LPE 0:0_18:1

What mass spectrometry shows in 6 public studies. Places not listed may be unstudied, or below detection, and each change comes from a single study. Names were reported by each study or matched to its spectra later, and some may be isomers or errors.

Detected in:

blood plasma (Homo sapiens)	3 studies
blood serum (Homo sapiens)	1 study
U2OS cells (Homo sapiens)	1 study
liver (Macaca fascicularis)	1 study
blood serum (Macaca fascicularis)	1 study
hepatic portal vein serum (Macaca fascicularis)	1 study
blood plasma (Mus musculus)	1 study

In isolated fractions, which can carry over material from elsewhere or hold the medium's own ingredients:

platelets, platelet releasate (Homo sapiens)	1 study

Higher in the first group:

liver of aged male cynomolgus macaques | spontaneous type 2 diabetes vs healthy control, both on chow diet | 1.9-fold (n=3)